## Trp-Met

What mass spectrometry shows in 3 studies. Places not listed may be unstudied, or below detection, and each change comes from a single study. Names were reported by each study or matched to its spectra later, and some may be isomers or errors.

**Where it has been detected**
cultured cells (Eggerthella lenta)  1 study
cultured cells (Fusobacterium nucleatum)  1 study
gonad (Palaemon serratus)  1 study
hepatopancreas (Palaemon serratus)  1 study
small intestine lumen (microbial community with Homo sapiens)  1 study
stool (microbial community with Homo sapiens)  1 study

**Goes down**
anaerobic liquid cultures of Fusobacterium nucleatum (cells and medium); 48 h vs 6 h of growth in Mega medium: 2.2-fold (n=3)
gonads of adult male Palaemon serratus prawns vs gonads of adult female Palaemon serratus prawns; male vs female gonads: 19-fold (n=10)